Title: Pseudomonas aeruginosa PA1051 – Probable transporter [Q9I4S3]

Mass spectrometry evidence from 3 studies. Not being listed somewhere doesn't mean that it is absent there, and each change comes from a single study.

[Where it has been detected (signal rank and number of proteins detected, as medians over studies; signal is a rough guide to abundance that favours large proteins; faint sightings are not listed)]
- cultured cells (Pseudomonas aeruginosa with Pseudomonas phage WCHPA-P1) — no. 1200 of 3400 (1 study)
- cultured cells — no. 2000 of 3500 (2 studies, 1600 to 2400)

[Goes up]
- carbenicillin (4 h) vs untreated 4 h control — Pseudomonas aeruginosa clinical isolate LESB58 grown in cation-adjusted Mueller-Hinton broth — 1.8× (n=4)